== Bacillus subtilis rimI – Putative [ribosomal protein bS18]-alanine N-acetyltransferase ==

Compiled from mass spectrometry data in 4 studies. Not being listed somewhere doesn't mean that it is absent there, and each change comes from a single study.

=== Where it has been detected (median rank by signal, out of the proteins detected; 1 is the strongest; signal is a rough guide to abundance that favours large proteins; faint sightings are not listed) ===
- cultured cells	rank 660 of 1700 (2 studies, 140 to 1200)
- pellicle biofilm	rank 1200 of 2500 (1 study)

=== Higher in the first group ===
- ymcA deletion vs wild type, before heat shock, in Bacillus subtilis cultures grown in LB medium at 37 °C: quantified only in ymcA 0 min (n=3)

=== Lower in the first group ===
- 3% ethanol (60 min) vs untreated, in Bacillus subtilis PY79 wild-type cells: 1.6-fold (n=3)
- stressosome component deletion vs wild type, untreated, in Bacillus subtilis PY79 cells with clean deletion of rsbRA-rsbS and all other stressosome components vs Bacillus subtilis PY79 wild-type cells: 2.3-fold (n=3)
- rsbRA and rsbS stop codons with other stressosome component deletions vs wild type, untreated, in Bacillus subtilis PY79 cells with stop codons in rsbRA and rsbS and deletion of other stressosome components vs Bacillus subtilis PY79 wild-type cells: 14-fold (n=3)
- 32 h vs 8 h of biofilm growth, in pellicle biofilm of Bacillus subtilis NCIB 3610: 2.3-fold (n=3)